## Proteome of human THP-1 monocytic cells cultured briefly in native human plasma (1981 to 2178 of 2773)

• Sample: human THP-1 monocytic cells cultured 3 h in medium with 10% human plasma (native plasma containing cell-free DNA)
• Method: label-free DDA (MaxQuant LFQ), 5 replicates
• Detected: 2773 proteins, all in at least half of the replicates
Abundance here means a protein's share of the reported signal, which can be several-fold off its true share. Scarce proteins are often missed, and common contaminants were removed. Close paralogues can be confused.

1981. Protein canopy homolog 2 (CNPY2) [Q9Y2B0] — 31 ppm
1982. Gamma-parvin (PARVG) [Q9HBI0] — 31 ppm
1983. Sulfotransferase 1A1 (SULT1A1/SULT1A2) [P50225] — 31 ppm
1984. Replication factor C subunit 2 (RFC2) [P35250] — 31 ppm
1985. Pre-mRNA-splicing factor 38A (PRPF38A) [Q8NAV1] — 31 ppm
1986. Signal peptidase complex subunit 3 (SPCS3) [P61009] — 31 ppm, found in 4 of 5
1987. Calcium/calmodulin-dependent protein kinase type II subunit delta (CAMK2D) [Q13557] — 31 ppm
1988. YTH domain-containing family protein 2 (YTHDF2) [Q9Y5A9] — 31 ppm
1989. Hexokinase-2 (HK2) [P52789] — 31 ppm
1990. ADP-ribosylation factor-like protein 6-interacting protein 4 (ARL6IP4) [Q66PJ3] — 30 ppm
1991. Glutathione peroxidase 1 (GPX1) [P07203] — 30 ppm
1992. Forkhead box protein O4 (FOXO4) [P98177] — 30 ppm, found in 4 of 5
1993. mRNA-capping enzyme (RNGTT) [O60942] — 30 ppm
1994. Dihydroxyacetone phosphate acyltransferase (GNPAT) [O15228] — 30 ppm
1995. Na(+)/H(+) exchange regulatory cofactor NHE-RF1 (NHERF1) [O14745] — 30 ppm
1996. Neurabin-2 (PPP1R9B) [Q96SB3] — 30 ppm
1997. RING1 and YY1-binding protein (RYBP) [Q8N488] — 30 ppm
1998. Glycerophosphocholine phosphodiesterase GPCPD1 (GPCPD1) [Q9NPB8] — 30 ppm
1999. Spermine synthase (SMS) [P52788] — 30 ppm
2000. Anaphase-promoting complex subunit 7 (ANAPC7) [Q9UJX3] — 30 ppm
2001. Ferritin light chain (FTL) [P02792] — 30 ppm, found in 4 of 5
2002. Isochorismatase domain-containing protein 1 (ISOC1) [Q96CN7] — 30 ppm, found in 4 of 5
2003. tRNA (34-2'-O)-methyltransferase regulator WDR6 (WDR6) [Q9NNW5] — 30 ppm
2004. Large ribosomal subunit protein mL44 (MRPL44) [Q9H9J2] — 30 ppm
2005. Signal transducer and activator of transcription 2 (STAT2) [P52630] — 30 ppm
2006. Rabankyrin-5 (ANKFY1) [Q9P2R3] — 30 ppm
2007. Ubiquitin carboxyl-terminal hydrolase 4 (USP4) [Q13107] — 30 ppm
2008. A-kinase anchor protein 8 (AKAP8) [O43823] — 30 ppm
2009. Rap1 GTPase-GDP dissociation stimulator 1 (RAP1GDS1) [P52306] — 30 ppm
2010. Prolyl endopeptidase-like (PREPL) [Q4J6C6] — 30 ppm
2011. Dachshund homolog 1 (DACH1) [Q9UI36] — 30 ppm
2012. Ubiquitin carboxyl-terminal hydrolase 13 (USP13) [Q92995] — 30 ppm
2013. Type 1 phosphatidylinositol 4,5-bisphosphate 4-phosphatase (PIP4P1) [Q86T03] — 30 ppm
2014. Serine/threonine-protein phosphatase PP1-alpha catalytic subunit (PPP1CA) [P62136] — 30 ppm, found in 4 of 5
2015. Adenylyl cyclase-associated protein 2 (CAP2) [P40123] — 30 ppm
2016. Large ribosomal subunit protein mL45 (MRPL45) [Q9BRJ2] — 29 ppm
2017. Beta-mannosidase (MANBA) [O00462] — 29 ppm
2018. Ribosome production factor 2 homolog (RPF2) [Q9H7B2] — 29 ppm
2019. Ribonuclease H2 subunit A (RNASEH2A) [O75792] — 29 ppm
2020. Leucine-rich repeat and WD repeat-containing protein 1 (LRWD1) [Q9UFC0] — 29 ppm
2021. Peptidyl-prolyl cis-trans isomerase F, mitochondrial (PPIF) [P30405] — 29 ppm
2022. Arylsulfatase B (ARSB) [P15848] — 29 ppm, found in 4 of 5
2023. Anaphase-promoting complex subunit 4 (ANAPC4) [Q9UJX5] — 29 ppm
2024. Rho-associated protein kinase 1 (ROCK1) [Q13464] — 29 ppm
2025. Retinol dehydrogenase 11 (RDH11) [Q8TC12] — 29 ppm
2026. DNA polymerase delta subunit 2 (POLD2) [P49005] — 29 ppm
2027. UV excision repair protein RAD23 homolog B (RAD23B) [P54727] — 29 ppm
2028. Threonine--tRNA ligase, mitochondrial (TARS2) [Q9BW92] — 29 ppm
2029. WD repeat-containing protein 48 (WDR48) [Q8TAF3] — 29 ppm
2030. Protein NipSnap homolog 1 (NIPSNAP1) [Q9BPW8] — 29 ppm
2031. Sarcoplasmic reticulum histidine-rich calcium-binding protein (HRC) [P23327] — 29 ppm
2032. Mitochondrial import inner membrane translocase subunit Tim23 (TIMM23/TIMM23B) [O14925] — 28 ppm
2033. BAG family molecular chaperone regulator 2 (BAG2) [O95816] — 28 ppm
2034. Volume-regulated anion channel subunit LRRC8D (LRRC8D) [Q7L1W4] — 28 ppm
2035. Methyl-CpG-binding domain protein 1 (MBD1) [Q9UIS9] — 28 ppm
2036. Aldehyde dehydrogenase family 16 member A1 (ALDH16A1) [Q8IZ83] — 28 ppm
2037. Procollagen-lysine,2-oxoglutarate 5-dioxygenase 1 (PLOD1) [Q02809] — 28 ppm
2038. Cyclin-dependent kinase 2 (CDK2) [P24941] — 28 ppm
2039. GDP-fucose protein O-fucosyltransferase 1 (POFUT1) [Q9H488] — 28 ppm
2040. Eukaryotic translation initiation factor 4E (EIF4E) [P06730] — 28 ppm
2041. Zinc finger protein 428 (ZNF428) [Q96B54] — 28 ppm
2042. Reticulocalbin-2 (RCN2) [Q14257] — 28 ppm
2043. Protein CDV3 homolog (CDV3) [Q9UKY7] — 28 ppm
2044. DNA-binding protein SATB2 (SATB2) [Q9UPW6] — 28 ppm
2045. Putative hydrolase DDAH2 (DDAH2) [O95865] — 28 ppm
2046. EH domain-containing protein 3 (EHD3) [Q9NZN3] — 28 ppm
2047. V-type proton ATPase subunit d 1 (ATP6V0D1) [P61421] — 28 ppm
2048. CD2-associated protein (CD2AP) [Q9Y5K6] — 28 ppm
2049. Vacuolar protein sorting-associated protein 18 homolog (VPS18) [Q9P253] — 28 ppm
2050. E3 ubiquitin-protein ligase ARIH1 (ARIH1) [Q9Y4X5] — 28 ppm
2051. Sulfhydryl oxidase 2 (QSOX2) [Q6ZRP7] — 28 ppm
2052. Gem-associated protein 4 (GEMIN4) [P57678] — 28 ppm
2053. Nucleoredoxin (NXN) [Q6DKJ4] — 27 ppm
2054. Protein PRRC2A (PRRC2A) [P48634] — 27 ppm
2055. Destrin (DSTN) [P60981] — 27 ppm
2056. Gamma-tubulin complex component 2 (TUBGCP2) [Q9BSJ2] — 27 ppm
2057. WD repeat-containing protein 70 (WDR70) [Q9NW82] — 27 ppm
2058. Transmembrane emp24 domain-containing protein 9 (TMED9) [Q9BVK6] — 27 ppm
2059. Ubiquitin-conjugating enzyme E2 H (UBE2H) [P62256] — 27 ppm, found in 4 of 5
2060. Protein LSM12 (LSM12) [Q3MHD2] — 27 ppm, found in 3 of 5
2061. NAD-dependent protein deacetylase sirtuin-1 (SIRT1) [Q96EB6] — 27 ppm
2062. Eukaryotic translation initiation factor 3 subunit J (EIF3J) [O75822] — 27 ppm
2063. SH3 domain-containing kinase-binding protein 1 (SH3KBP1) [Q96B97] — 27 ppm
2064. Calcium/calmodulin-dependent protein kinase type 1 (CAMK1) [Q14012] — 27 ppm
2065. Cap-specific mRNA (nucleoside-2'-O-)-methyltransferase 1 (CMTR1) [Q8N1G2] — 27 ppm
2066. Rho guanine nucleotide exchange factor 6 (ARHGEF6) [Q15052] — 27 ppm
2067. WD repeat-containing protein 41 (WDR41) [Q9HAD4] — 27 ppm
2068. DNA dC->dU-editing enzyme APOBEC-3B (APOBEC3B) [Q9UH17] — 27 ppm, found in 4 of 5
2069. Ribosomal RNA processing protein 1 homolog A (RRP1) [P56182] — 27 ppm
2070. NADH-ubiquinone oxidoreductase chain 5 (MT-ND5) [P03915] — 27 ppm
2071. Kanadaptin (SLC4A1AP) [Q9BWU0] — 27 ppm
2072. Histone-lysine N-methyltransferase SETDB1 (SETDB1) [Q15047] — 27 ppm
2073. Ribosome-releasing factor 2, mitochondrial (GFM2) [Q969S9] — 27 ppm
2074. WASH complex subunit 4 (WASHC4) [Q2M389] — 27 ppm
2075. Sigma non-opioid intracellular receptor 1 (SIGMAR1) [Q99720] — 26 ppm, found in 3 of 5
2076. Mitochondrial Rho GTPase 1 (RHOT1) [Q8IXI2] — 26 ppm, found in 4 of 5
2077. Charged multivesicular body protein 6 (CHMP6) [Q96FZ7] — 26 ppm, found in 4 of 5
2078. Zinc finger CCCH domain-containing protein 18 (ZC3H18) [Q86VM9] — 26 ppm
2079. Dynein light chain Tctex-type 1 (DYNLT1) [P63172] — 26 ppm
2080. RNA-binding protein 12B (RBM12B) [Q8IXT5] — 26 ppm
2081. Zinc finger protein 638 (ZNF638) [Q14966] — 26 ppm
2082. Endoplasmic reticulum junction formation protein lunapark (LNPK) [Q9C0E8] — 26 ppm
2083. RNA-binding protein 33 (RBM33) [Q96EV2] — 26 ppm, found in 4 of 5
2084. Mitotic spindle assembly checkpoint protein MAD2A (MAD2L1) [Q13257] — 26 ppm
2085. NADH dehydrogenase [ubiquinone] 1 alpha subcomplex subunit 11 (NDUFA11) [Q86Y39] — 26 ppm, found in 4 of 5
2086. Ubiquitin carboxyl-terminal hydrolase isozyme L3 (UCHL3) [P15374] — 26 ppm
2087. Probable ATP-dependent RNA helicase DDX56 (DDX56) [Q9NY93] — 26 ppm
2088. Transcriptional repressor CTCF (CTCF) [P49711] — 26 ppm
2089. Epidermal growth factor receptor substrate 15 (EPS15) [P42566] — 26 ppm
2090. ADP-ribosylation factor 5 (ARF5) [P84085] — 26 ppm, found in 4 of 5
2091. Deoxycytidine kinase (DCK) [P27707] — 26 ppm
2092. Transmembrane protein 87A (TMEM87A) [Q8NBN3] — 26 ppm
2093. Superoxide dismutase [Mn], mitochondrial (SOD2) [P04179] — 26 ppm
2094. Biliverdin reductase A (BLVRA) [P53004] — 26 ppm
2095. Nicotinate-nucleotide pyrophosphorylase [carboxylating] (QPRT) [Q15274] — 26 ppm, found in 4 of 5
2096. Large ribosomal subunit protein bL19m (MRPL19) [P49406] — 26 ppm, found in 4 of 5
2097. Large ribosomal subunit protein uL24m (MRPL24) [Q96A35] — 26 ppm, found in 4 of 5
2098. Splicing factor 3B subunit 6 (SF3B6) [Q9Y3B4] — 26 ppm, found in 4 of 5
2099. Lysosomal-trafficking regulator (LYST) [Q99698] — 26 ppm
2100. Tudor domain-containing protein 7 (TDRD7) [Q8NHU6] — 26 ppm
2101. Outer mitochondrial transmembrane helix translocase (ATAD1) [Q8NBU5] — 26 ppm
2102. Serine dehydratase-like (SDSL) [Q96GA7] — 25 ppm
2103. Large ribosomal subunit protein uL22m (MRPL22) [Q9NWU5] — 25 ppm
2104. Tyrosine-protein phosphatase non-receptor type 7 (PTPN7) [P35236] — 25 ppm
2105. Cytoplasmic aconitate hydratase (ACO1) [P21399] — 25 ppm
2106. Ankyrin repeat and KH domain-containing protein 1 (ANKHD1) [Q8IWZ3] — 25 ppm
2107. Something about silencing protein 10 (UTP3) [Q9NQZ2] — 25 ppm
2108. Tripeptidyl-peptidase 1 (TPP1) [O14773] — 25 ppm, found in 4 of 5
2109. Ribose-5-phosphate isomerase (RPIA) [P49247] — 25 ppm, found in 4 of 5
2110. Ubiquitin recognition factor in ER-associated degradation protein 1 (UFD1) [Q92890] — 25 ppm
2111. Dynein light chain roadblock-type 1 (DYNLRB1/DYNLRB2) [Q9NP97] — 25 ppm, found in 4 of 5
2112. Serine/threonine-protein phosphatase 4 regulatory subunit 3B (PPP4R3B) [Q5MIZ7] — 25 ppm, found in 4 of 5
2113. NPC intracellular cholesterol transporter 1 (NPC1) [O15118] — 25 ppm
2114. Vasculin-like protein 1 (GPBP1L1) [Q9HC44] — 25 ppm
2115. Kinesin-like protein KIF15 (KIF15) [Q9NS87] — 25 ppm
2116. Adhesion G protein-coupled receptor L2 (ADGRL2) [O95490] — 25 ppm, found in 4 of 5
2117. Band 3 anion transport protein (SLC4A1) [P02730] — 25 ppm, found in 4 of 5
2118. Leukocyte receptor cluster member 8 (LENG8) [Q96PV6] — 25 ppm
2119. N-acetyl-D-glucosamine kinase (NAGK) [Q9UJ70] — 25 ppm
2120. RNA-binding protein FXR2 (FXR2) [P51116] — 25 ppm
2121. Peroxiredoxin-like 2A (PRXL2A) [Q9BRX8] — 25 ppm
2122. AFG1-like ATPase (AFG1L) [Q8WV93] — 25 ppm, found in 4 of 5
2123. COP9 signalosome complex subunit 3 (COPS3) [Q9UNS2] — 25 ppm
2124. Low molecular weight phosphotyrosine protein phosphatase (ACP1) [P24666] — 25 ppm
2125. COP9 signalosome complex subunit 4 (COPS4) [Q9BT78] — 25 ppm
2126. Dolichyl-diphosphooligosaccharide--protein glycosyltransferase subunit MAGT1 (MAGT1) [Q9H0U3] — 25 ppm
2127. THUMP domain-containing protein 1 (THUMPD1) [Q9NXG2] — 25 ppm
2128. Tyrosine-protein kinase Fyn (FYN) [P06241] — 25 ppm, found in 4 of 5
2129. Thiol S-methyltransferase TMT1B (TMT1B) [Q6UX53] — 25 ppm
2130. Nucleolar pre-ribosomal-associated protein 1 (URB1) [O60287] — 25 ppm
2131. Ras GTPase-activating protein 3 (RASA3) [Q14644] — 25 ppm
2132. Zinc finger protein 687 (ZNF687) [Q8N1G0] — 25 ppm
2133. Polymerase delta-interacting protein 3 (POLDIP3) [Q9BY77] — 25 ppm
2134. Ribonuclease H2 subunit C (RNASEH2C) [Q8TDP1] — 25 ppm
2135. Ubiquitin-fold modifier 1 (UFM1) [P61960] — 24 ppm
2136. Brefeldin A-inhibited guanine nucleotide-exchange protein 2 (ARFGEF2) [Q9Y6D5] — 24 ppm, found in 4 of 5
2137. V-type proton ATPase 116 kDa subunit a 2 (ATP6V0A2) [Q9Y487] — 24 ppm
2138. Proteasome subunit beta type-5 (PSMB5) [P28074] — 24 ppm
2139. Glutathione peroxidase 7 (GPX7) [Q96SL4] — 24 ppm
2140. Apoptosis-associated speck-like protein containing a CARD (PYCARD) [Q9ULZ3] — 24 ppm
2141. Serine palmitoyltransferase 1 (SPTLC1) [O15269] — 24 ppm
2142. Pre-mRNA-splicing factor 38B (PRPF38B) [Q5VTL8] — 24 ppm
2143. E3 ubiquitin-protein ligase RBBP6 (RBBP6) [Q7Z6E9] — 24 ppm
2144. Histone-lysine N-methyltransferase SETD7 (SETD7) [Q8WTS6] — 24 ppm
2145. Rab GDP dissociation inhibitor alpha (GDI1) [P31150] — 24 ppm
2146. Putative E3 ubiquitin-protein ligase UBR7 (UBR7) [Q8N806] — 24 ppm, found in 4 of 5
2147. FH1/FH2 domain-containing protein 1 (FHOD1) [Q9Y613] — 24 ppm
2148. Utrophin (UTRN) [P46939] — 24 ppm
2149. Leucine-rich repeat-containing protein 40 (LRRC40) [Q9H9A6] — 24 ppm
2150. Protein CMSS1 (CMSS1) [Q9BQ75] — 24 ppm
2151. U6 snRNA-associated Sm-like protein LSm3 (LSM3) [P62310] — 24 ppm, found in 4 of 5
2152. GPN-loop GTPase 1 (GPN1) [Q9HCN4] — 24 ppm
2153. Zinc finger CCCH domain-containing protein 4 (ZC3H4) [Q9UPT8] — 24 ppm, found in 4 of 5
2154. Proteasome activator complex subunit 3 (PSME3) [P61289] — 24 ppm
2155. RCC1-like G exchanging factor-like protein (RCC1L) [Q96I51] — 24 ppm
2156. Perilipin-2 (PLIN2) [Q99541] — 24 ppm, found in 4 of 5
2157. Vesicle transport protein GOT1B (GOLT1B) [Q9Y3E0] — 24 ppm, found in 3 of 5
2158. Guanidinoacetate N-methyltransferase (GAMT) [Q14353] — 23 ppm, found in 4 of 5
2159. Constitutive coactivator of peroxisome proliferator-activated receptor gamma (FAM120B) [Q96EK7] — 23 ppm, found in 4 of 5
2160. Dihydropteridine reductase (QDPR) [P09417] — 23 ppm
2161. Protein unc-45 homolog A (UNC45A) [Q9H3U1] — 23 ppm
2162. MICOS complex subunit MIC19 (CHCHD3) [Q9NX63] — 23 ppm
2163. Phosphatidylinositol 3,4,5-trisphosphate 5-phosphatase 2 (INPPL1) [O15357] — 23 ppm
2164. DDB1- and CUL4-associated factor 1 (DCAF1) [Q9Y4B6] — 23 ppm
2165. Ubiquitin carboxyl-terminal hydrolase 19 (USP19) [O94966] — 23 ppm, found in 4 of 5
2166. cAMP-dependent protein kinase catalytic subunit alpha (PRKACA) [P17612] — 23 ppm
2167. Azurocidin (AZU1) [P20160] — 23 ppm
2168. Histamine N-methyltransferase (HNMT) [P50135] — 23 ppm
2169. DNA repair protein XRCC4 (XRCC4) [Q13426] — 23 ppm
2170. Transcription initiation factor IIB (GTF2B) [Q00403] — 23 ppm
2171. Mothers against decapentaplegic homolog 2 (SMAD2/SMAD9) [Q15796] — 23 ppm
2172. Stimulator of interferon genes protein (STING1) [Q86WV6] — 23 ppm
2173. Chromodomain-helicase-DNA-binding protein 8 (CHD8/CHD9/CHD7/…) [Q9HCK8] — 23 ppm
2174. Mitochondrial peptide methionine sulfoxide reductase (MSRA) [Q9UJ68] — 23 ppm
2175. Transcriptional repressor protein YY1 (YY1) [P25490] — 23 ppm
2176. Biorientation of chromosomes in cell division protein 1-like 1 (BOD1L1) [Q8NFC6] — 23 ppm, found in 3 of 5
2177. Dolichyl-phosphate beta-glucosyltransferase (ALG5) [Q9Y673] — 23 ppm, found in 4 of 5
2178. Proto-oncogene tyrosine-protein kinase Src (SRC) [P12931] — 23 ppm, found in 3 of 5